# UNC80 Protein unc-80 homolog in Homo sapiens

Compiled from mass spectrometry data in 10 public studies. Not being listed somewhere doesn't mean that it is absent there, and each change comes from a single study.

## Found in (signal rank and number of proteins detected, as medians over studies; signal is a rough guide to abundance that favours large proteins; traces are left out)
- inner annulus fibrosus	rank 230 of 970 (1 study)
- colon goblet cells	rank 2000 of 6800 (1 study)
- colon organoids	rank 2200 of 7500 (1 study)
- hepatocyte-like cells	rank 1800 of 3300 (1 study)
- heart left ventricle	rank 1600 of 2500 (1 study)
- prefrontal cortex	rank 3000 of 8500 (1 study)
- iPSC-derived cardiomyocytes	rank 3000 of 6000 (1 study)
- colorectal tumor	rank 3900 of 10000 (1 study)
- transplanted colon organoids	rank 2700 of 4700 (1 study)

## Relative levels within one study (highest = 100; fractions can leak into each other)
- fractions of MDA-MB-231 cells: large extracellular vesicles 100, small extracellular vesicles 14, motile vesicles 5, blebbisomes 4

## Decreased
- adipocytes differentiated in culture from stromal vascular fraction cells of human subcutaneous adipose tissue; rosiglitazone vs solvent control: 2.5x (n=7)
- human hiPSC-derived Ngn2-induced neurons vs human hiPSCs; Ngn2-induced neurons (18 days) vs hiPSCs: 3.2x (n=2)

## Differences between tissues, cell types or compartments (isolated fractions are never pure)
- extracellular vesicles from human MDA-MB-231 breast cancer cells; MoVes vs small EVs: 2.6x lower (n=3)